GTPBP3 – 5-taurinomethyluridine-[tRNA] synthase subunit GTPB3, mitochondrial, Homo sapiens

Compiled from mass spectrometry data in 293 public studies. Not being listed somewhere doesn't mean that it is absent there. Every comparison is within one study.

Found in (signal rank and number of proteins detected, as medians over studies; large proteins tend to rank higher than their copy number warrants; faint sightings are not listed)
  PEO1 cells	#350 of 6300 (1 study)
  OV231 cells	#640 of 7200 (1 study)
  appendix	#460 of 2000 (1 study)
  HEK293T cells (Homo sapiens with Severe acute respiratory syndrome coronavirus 2)	#830 of 5200 (1 study)
  OV81.2 cells	#1100 of 7200 (1 study)
  cardiac organoids	#1100 of 3900 (1 study)
  SK-MEL-2 cells	#1900 of 8000 (1 study)
  LGG275 astrocytoma cells	#1600 of 5300 (1 study)
  NCI-H2030 cells	#2100 of 7900 (1 study)
  LPS141 cells	#2200 of 8200 (1 study)
  NCI-H1975 cells	#2200 of 7900 (1 study)
  AMO-1 cells	#1800 of 5300 (1 study)
  RCC4 cells	#2100 of 6300 (1 study)
  hepatocyte spheroids	#1500 of 3200 (1 study)
  AML cells	#2100 of 6300 (2 studies, 760 to 3500)
  bone marrow plasma cells	#2100 of 5900 (1 study)
  occipital artery	#1900 of 4200 (1 study)
  germinal vesicle oocytes	#2300 of 6000 (1 study)
  cancer cell lines	#2600 of 7300 (1 study)
  blastocyst	#2300 of 5800 (1 study)
  Flp-In T-REx 293 cells	#2800 of 8300 (1 study)
  BLM cells	#2700 of 7700 (1 study)
  hepatocytes	#2000 of 4100 (3 studies, 1800 to 3200)
  SK-MEL-147 cells	#2800 of 8000 (1 study)
  HEK293A cells	#2100 of 4400 (1 study)
  iPSC-derived dopaminergic neurons	#3000 of 8800 (1 study)
  Ramos cells	#2700 of 6700 (2 studies, 2000 to 3300)
  liver	#2400 of 4800 (6 studies, 550 to 4500)
  COR-L24 cells	#3300 of 8500 (1 study)
  VL-17A cells	#2800 of 6100 (1 study)
  prostate tumor orthograft (Homo sapiens with Mus musculus)	#2000 of 3000 (1 study)
  frontal cortex	#2200 of 3700 (1 study)
  HT-29 cells	#3400 of 8600 (2 studies, 97 to 6800)
  SEM cells	#3400 of 8100 (1 study)
  prostate cancer cells	#3700 of 9600 (1 study)
  Huh7 cells (Homo sapiens with MERS coronavirus)	#3100 of 6900 (1 study)
  temporal artery	#2500 of 4200 (1 study)
  SeAx cells	#2300 of 3500 (1 study)
  lymphoma cell lines	#3700 of 9100 (1 study)
  Huh7 cells (Homo sapiens with Severe acute respiratory syndrome coronavirus 2)	#3400 of 7600 (1 study)
  293T cells	#3400 of 7600 (1 study)
  HepG2 cells	#3400 of 7400 (14 studies, middle half 3000 to 4000)
  Huh7 cells (Homo sapiens with SARS coronavirus)	#3200 of 6500 (1 study)
  MIA PaCa-2 cells	#3300 of 6800 (3 studies, 3200 to 5600)
  293T cells (Homo sapiens with Severe acute respiratory syndrome coronavirus 2)	#3400 of 7600 (1 study)
  TT cells	#3600 of 8100 (1 study)
  OVCAR-8 cells	#3300 of 6600 (1 study)
  KM12C cells	#3300 of 6800 (1 study)
  KMS-34 cells	#2800 of 4700 (1 study)
  OVCAR-3 cells	#3800 of 8700 (2 studies, 1200 to 6400)
  NCI-H929 cells	#3800 of 8500 (1 study)
  H1299 cells	#3500 of 7300 (3 studies, 2500 to 4800)
  KCNR cells	#3900 of 8700 (1 study)
  LS180 cells	#4300 of 11000 (1 study)
  22Rv1 cells	#3100 of 5600 (6 studies, 2200 to 4900)
  HEK293T cells	#3300 of 6400 (25 studies, middle half 2600 to 3600)
  HL-60 cells	#3200 of 5700 (3 studies, 2400 to 3500)
  T-REx-293 cells	#4000 of 8900 (1 study)
  MCF-7 cells	#3700 of 7800 (8 studies, middle half 3000 to 4800)
  pancreatic cancer cells	#3400 of 6300 (3 studies, 2700 to 4800)
  HEK293 cells	#3600 of 7100 (26 studies, middle half 3200 to 3800)
  Huh7 xenograft tumor (Homo sapiens with Mus musculus)	#2800 of 4400 (1 study)
  LP-1 cells	#3900 of 8100 (1 study)
  HepAD38 cells	#2900 of 4400 (1 study)
  A375 cells	#3800 of 8000 (3 studies, 3200 to 4000)
  H460 cells	#3500 of 6500 (1 study)
  VCaP cells	#3700 of 7100 (1 study)
  iPSC-derived cardiomyocytes	#4600 of 11000 (1 study)
  Panc 10.05 cells	#3200 of 5500 (1 study)
  Jurkat cells	#3800 of 7600 (6 studies, 1200 to 5100)
  RC-K8 cells	#3900 of 7800 (1 study)
  PC-3 cells	#3800 of 7500 (5 studies, 3700 to 4300)
  WaGa cells (Homo sapiens with Merkel cell polyomavirus)	#2900 of 4200 (1 study)
  breast tumor	#3400 of 5700 (2 studies, 2400 to 4300)
  embryonic stem cells	#3700 of 6900 (1 study)
  JJN-3 cells	#4100 of 8400 (1 study)
  HMy2.C1R cells	#4000 of 7700 (1 study)
  RH36 cells	#2900 of 4300 (1 study)
  KYSE-270 cells	#4100 of 8300 (1 study)
  skin tumor	#3700 of 6500 (1 study)
  colorectal cancer organoids	#3600 of 6400 (1 study)
  Huh7 cells	#4000 of 7600 (7 studies, 2900 to 4900)
  SCaBER cells	#3400 of 5400 (1 study)
  BE(2)-C cells	#4000 of 7400 (1 study)
  MDA-MB-468 cells	#4300 of 8800 (2 studies)
  KM12L4a cells	#3500 of 5600 (1 study)
  MNT-1 cells	#3500 of 5800 (2 studies, 2000 to 5100)
  A2780 cells	#4000 of 7300 (1 study)
  Hep3B2.1-7 cells	#3800 of 6600 (1 study)
  mammary xenograft tumor (Homo sapiens with Mus musculus)	#4300 of 8100 (1 study)
  SU.86.86 cells	#4200 of 7900 (1 study)
  A431 cells	#4200 of 8000 (2 studies, 3600 to 4900)
  K562 cells	#4100 of 7500 (11 studies, middle half 3600 to 4500)
  RKO cells	#4000 of 7300 (3 studies, 2000 to 4700)
  OCI-Ly1 cells	#4200 of 7900 (1 study)
  SNU-423 cells	#3900 of 6600 (1 study)
  MOLT-4 cells	#3400 of 5000 (1 study)
  DLD-1 cells	#4600 of 9300 (2 studies, 3900 to 5300)
  MDA-MB-231 cells	#4700 of 9300 (5 studies, 3600 to 6400)
  HUVEC-CS cells	#3800 of 5900 (1 study)
  SH-SY5Y cells	#4700 of 9000 (6 studies, 3700 to 6000)
  HAP1 cells	#4100 of 7100 (8 studies, middle half 3800 to 4800)
  GSC456 glioblastoma stem cells	#4100 of 7000 (1 study)
  PSN1 cells	#4700 of 8900 (1 study)
  SK-N-BE(2) cells (Homo sapiens with Human alphaherpesvirus 3)	#3700 of 5600 (1 study)
  LNCaP cells	#4000 of 6600 (3 studies, 4000 to 5600)
  MM.1S cells	#3900 of 6100 (2 studies, 3300 to 4400)
  umbilical vein endothelial cells	#4100 of 6700 (1 study)
  SW480 cells	#4300 of 7400 (4 studies, 3800 to 5900)
  SK-MEL-28 cells	#5200 of 11000 (1 study)
  SW620 cells	#4100 of 6800 (3 studies, 3800 to 4700)
  SK-N-BE(2) cells	#4100 of 6600 (2 studies, 3800 to 4400)
  D283 Med cells	#4900 of 9600 (1 study)
  KM12SM cells	#4100 of 6700 (1 study)
  induced neurons	#4800 of 8700 (2 studies)
  cultured cancer cells	#4700 of 8300 (1 study)
  CD4+ T cells	#4500 of 7700 (1 study)
  iPSC-derived neurons	#4600 of 8200 (2 studies, 4000 to 5300)
  Mast97 cells	#4800 of 8700 (1 study)
  memory T cells	#3800 of 5500 (1 study)
  MV4-11 cells	#4400 of 7400 (3 studies, 4300 to 6000)
  CD8+ CAR-T cells	#4100 of 6400 (1 study)
  HCT116 cells	#4400 of 7400 (11 studies, middle half 3800 to 4700)
  MAST109 cells	#4900 of 8700 (1 study)
  NB1 cells	#4800 of 8300 (2 studies, 3400 to 6100)
  OPM-2 cells	#4700 of 8100 (1 study)
  Calu-3 cells	#4500 of 7400 (1 study)
  Flp-In 293 cells	#4600 of 7700 (1 study)
  colon cancer cells	#4100 of 6100 (1 study)
  Calu-3 cells (Homo sapiens with Severe acute respiratory syndrome coronavirus 2)	#4600 of 7400 (1 study)
  SNU-C5 cells (Homo sapiens with Escherichia coli)	#5100 of 9100 (1 study)
  NCI-H660 cells	#5200 of 9500 (1 study)
  KM12 cells	#4400 of 6700 (1 study)
  prefrontal cortex	#5000 of 8500 (1 study)
  1321N1 cells	#5600 of 11000 (1 study)
  MEG-01 cells	#4600 of 7300 (2 studies, 4400 to 4900)
  cervical squamous cell carcinoma cells	#4300 of 6300 (1 study)
  SNU-C5 cells	#4800 of 8000 (1 study)
  MFM223 and MDA-MB-231 cells	#4500 of 6900 (1 study)
  Caco-2 cells (Homo sapiens with Severe acute respiratory syndrome coronavirus 2)	#4700 of 7400 (1 study)
  N/TERT-1 keratinocytes	#4500 of 6900 (1 study)
  BT-474 cells	#4300 of 6100 (3 studies, 3100 to 5100)
  A549 cells (Homo sapiens with Influenza A virus)	#5100 of 8600 (1 study)
  Caco-2 cells	#4700 of 7400 (1 study)
  U-87 MG cells	#4900 of 7900 (2 studies, 4400 to 5400)
  DAOY cells	#4600 of 7000 (1 study)
  iPSC-derived cardiac cells	#4600 of 6800 (1 study)
  T-ALL cells	#4800 of 7500 (1 study)
  A549 cells	#4900 of 7700 (2 studies, 4300 to 5500)
  HaCaT cells	#5100 of 8400 (1 study)
  KBM-7 cells	#4900 of 7500 (1 study)
  U1 cells (Homo sapiens with Human immunodeficiency virus 1)	#4500 of 6400 (1 study)
  leukemic stem/progenitor cells	#5000 of 7800 (1 study)
  H441 cells	#4900 of 7600 (1 study)
  TEX cells	#4700 of 6800 (1 study)
  Merkel cell carcinoma xenograft tumor (Homo sapiens with Mus musculus)	#5900 of 11000 (1 study)
  U937 cells	#4900 of 7300 (1 study)
  medulloblastoma	#5000 of 7700 (2 studies, 4800 to 5300)
  induced pluripotent stem cells	#5100 of 8000 (6 studies, 5100 to 6500)
  RD cells	#5100 of 7700 (2 studies, 3500 to 6600)
  MEL202 R625G-DEG cells	#5100 of 7900 (1 study)
  NALM-6 cells	#5200 of 8100 (1 study)
  mobilized peripheral blood CD34+ cells	#5300 of 8300 (1 study)
  prostate cancer organoids	#4900 of 7100 (1 study)
  fibroblasts	#5100 of 7600 (1 study)
  medulloblastoma tumor	#5300 of 8300 (1 study)
  HT-1080 cells	#5500 of 8500 (2 studies, 5100 to 5800)
  colorectal tumor	#6100 of 10000 (1 study)
  HEK293 Flp-In cells	#5700 of 8400 (1 study)
  U2OS cells	#5900 of 9000 (2 studies, 4800 to 7000)
  lung	#6500 of 9800 (2 studies, 5700 to 7200)
  ovarian tumor	#6200 of 8900 (1 study)

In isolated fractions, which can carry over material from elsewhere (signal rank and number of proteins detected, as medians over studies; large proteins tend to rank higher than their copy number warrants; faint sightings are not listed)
  THP-1 macrophages, lipid droplets	#400 of 1600 (1 study)
  HEK293T cells, mitochondria	#620 of 2700 (1 study)
  HEK293 cells, mitochondria	#730 of 2700 (3 studies, 300 to 1800)

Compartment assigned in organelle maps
  mitochondrion	U2OS cells, NCI-H1975 cells, Flp-In 293 cells, liver, HEK293 cells, SGBS adipocytes
  mitochondrial matrix	HEK293 cells, HCC827 cells, NCI-H322 cells

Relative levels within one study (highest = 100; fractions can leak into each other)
  HCC2157 cells 100, HCC1937 cells 73, HCC1599 cells 71, MDA-MB-453 cells 64, down to SUM185PE cells 51
  MN-60 cells 100, ALL-PO cells 90, TMD5 cells 84, Jurkat cells 83, down to COG-LL-317 cells 44
  HepG2 cells 100, Huh7 cells 92, PH5CH hepatocytes 73, Hep3B cells 51, down to HLE cells 12
  Jurkat cells 100, K562 cells 64, SK-MEL-2 cells 59, NCI-H2030 cells 53, down to A431 cells 9
  Panc 10.05 cells 100, MIA PaCa-2 cells 26, HPAC cells 19, SW1990 cells 17, down to AsPC-1 cells 2
  PH5CM-LTb1 cells 100, HepG2 cells 100, PH5CH-LTm cells 96, Huh7 cells 91, down to HLE cells 12
  fractions of neural stem cells: nucleus 100, whole 49, cytosol 37
  fractions of MDA-MB-231 cells: motile vesicles 100, blebbisomes 44, large extracellular vesicles 13, small extracellular vesicles 5

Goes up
  22Rv1 prostate cancer cells vs benign RWPE-1 cells, both in MEM — human 22Rv1 prostate cancer cells vs human RWPE-1 benign prostate epithelial cells — 2.3-fold (n=3)
  CR-1-31-B (10 nM, 36 h) vs DMSO — BRAF-inhibitor-resistant human A375R melanoma cells selected with PLX4032 — 1.7-fold (n=4)
  adrenocortical tumour vs normal adrenal tissue — adrenal gland tissue from children — 1.7-fold (n=32)
  STIL vs FOXJ1-negative epithelium — laser-microdissected epithelial cells from human fallopian tube lesions and high-grade serous carcinoma — 1.7-fold (n=8)
  invasive carcinoma vs FOXJ1-negative epithelium — laser-microdissected epithelial cells from human fallopian tube lesions and high-grade serous carcinoma — 2-fold (n=6)
  hypoxia (1% O2, 1 week) vs normoxia (21% O2) — human HEK293 wild-type cells — 2-fold (n=3)
  ATPAF1, ATPAF2 and FMC1 triple knockout vs wild type — mitoplasts from human HEK293 cells — 1.5-fold (n=2)
  15 µM BI8626 (24 h) vs DMSO vehicle — human HEK293T cells — quantified only in BI8626 (n=4)
  narciclasine (24 h) vs DMSO — human HMC3 microglial cells — 2.2-fold (n=3)
  Torin2 (24 h) vs DMSO — human HMC3 microglial cells — 2.5-fold (n=3)
  day 14 of neuronal induction vs undifferentiated iPSCs — human iPSC-derived cells carrying doxycycline-inducible NGN2, cultured feeder-free — 1.6-fold (n=3)
  iPSC 201B7 vs parental dermal fibroblasts — human induced pluripotent stem cells 201B7 vs human dermal fibroblasts HDF1388 in culture — 2.5-fold (n=3)
  day 14 of neuronal differentiation vs undifferentiated iPSCs — human KOLF2.1J iPSCs differentiated into neurons in culture — 1.6-fold (n=5)
  day 21 of neuronal differentiation vs undifferentiated iPSCs — human KOLF2.1J iPSCs differentiated into neurons in culture — 1.8-fold (n=5)
  day 5 vs day 0 of doxycycline-induced NGN3 differentiation — human NGN3-inducible iPSC-derived neurons (NGN3m line) differentiated in culture — 1.7-fold (n=3)
  day 5 vs day 3 of doxycycline-induced NGN3 differentiation — human NGN3-inducible iPSC-derived neurons (NGN3m line) differentiated in culture — 2.6-fold (n=3)
  day 7 of differentiation vs day 0 iPSCs — human Ff-I01 iPSCs differentiated into hepatocyte-like cells in 2D culture — 1.8-fold (n=3)
  chronic BRAF-inhibitor resistant vs parental, both DMSO-treated — human K029A melanoma cells — 1.7-fold (n=3)
  differentiation day 2 (48 h) vs proliferating myoblasts (day -1) — immortalized human KM155C25 skeletal muscle satellite cells — 1.4-fold (n=3)
  differentiation day 3 (72 h) vs proliferating myoblasts (day -1) — immortalized human KM155C25 skeletal muscle satellite cells — 1.5-fold (n=3)
  differentiation day 4 (96 h) vs proliferating myoblasts (day -1) — immortalized human KM155C25 skeletal muscle satellite cells — 1.4-fold (n=3)
  differentiated vs undifferentiated, wild type — human SH-SY5Y neuroblastoma cells — 1.9-fold (n=3)
  retinoic acid in 10% FBS for 6 days vs undifferentiated — human SH-SY5Y neuroblastoma cells — 1.7-fold (n=3)
  retinoic acid in 3% FBS for 6 days vs undifferentiated — human SH-SY5Y neuroblastoma cells — 1.7-fold (n=3)
  differentiation for 10 days vs undifferentiated, wild type — human SH-SY5Y neuroblastoma cells — 1.7-fold (n=3)

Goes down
  osteogenic induction for 14 days vs growth medium (day 0), mock control cells — human ASC/TERT1 adipose-derived mesenchymal stem cells carrying an empty vector — 1.7-fold (n=3)
  EBV infection (4 days) vs uninfected — primary B cells isolated from human peripheral blood and cultured — 1.3-fold (n=3)
  EBV infection (7 days) vs uninfected — primary B cells isolated from human peripheral blood and cultured — 1.3-fold (n=3)
  YRDC knockdown vs control knockdown, both in high threonine medium — human GSC456 glioblastoma stem cells — 1.4-fold (n=4)
  gefitinib-resistant HCC827/GR vs parental HCC827 — human HCC827 lung adenocarcinoma cells — 1.5-fold (n=3)
  GTPBP8 knockout vs wild type — mitochondria isolated from human HEK293 cells — 2.5-fold (n=3)
  ATP5F1B knockout vs wild type — human HEK293 cells — 1.7-fold (n=3)
  day 1 vs day 0 of neuronal differentiation — H9 human embryonic stem cells differentiating into induced neurons by NGN2 induction — 1.3-fold (n=2)
  day 2 vs day 0 of neuronal differentiation — H9 human embryonic stem cells differentiating into induced neurons by NGN2 induction — 1.6-fold (n=2)
  day 1 vs day 0 of doxycycline-induced NGN3 differentiation — human NGN3-inducible iPSC-derived neurons (NGN3m line) differentiated in culture — quantified only in Day 0 (n=3)
  100 nM CG-428 (2 h) vs DMSO — human KM-12 colorectal cancer cells — 1.5-fold (n=3)

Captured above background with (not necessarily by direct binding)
  E326K GCase pull-down vs empty vector control — anti-FLAG pull-downs from human Flp-In T-REx HEK293 cells inducibly expressing V5-FLAG-tagged GCase or empty vector — 10-fold (n=2)
  L444P GCase pull-down vs empty vector control — anti-FLAG pull-downs from human Flp-In T-REx HEK293 cells inducibly expressing V5-FLAG-tagged GCase or empty vector — 12-fold (n=2)
  GTPBP8-BirA* vs mitochondrial targeting sequence-BirA* control — streptavidin pull-downs of biotinylated proteins from mitochondria of human HEK293 Flp-In T-REx cells expressing BirA* fusions — 3.5-fold (n=3)
  PSMC2-BirA* pull-down vs BirA* alone — streptavidin pull-downs from human HEK293T (Flp-In T-REx 293) cells with tetracycline-induced expression of the biotin ligase BirA*, grown with biotin — 12-fold (n=4)

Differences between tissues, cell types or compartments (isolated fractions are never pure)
  membrane/organelle fraction vs cytosol, resting cells — Homo sapiens CD4+ T cells — 4-fold higher (n=3)
  HLE cells vs PH5CH hepatocytes — Homo sapiens — 6.2-fold lower (n=3)
  hiPS cells vs HEK293 cells, both carrying inducible KRAB-dCas9 — Homo sapiens — 3-fold lower (n=3)
  MoVes vs small EVs — extracellular vesicles from human MDA-MB-231 breast cancer cells — 21-fold higher (n=3)
  nucleus vs whole cell input — human neural stem cells — 1.8-fold higher (n=4)
  nucleus vs cytosol — human neural stem cells — 2.5-fold higher (n=4)
  type II vs type I fibers, before training — Homo sapiens skeletal muscle — 3.3-fold higher (n=12)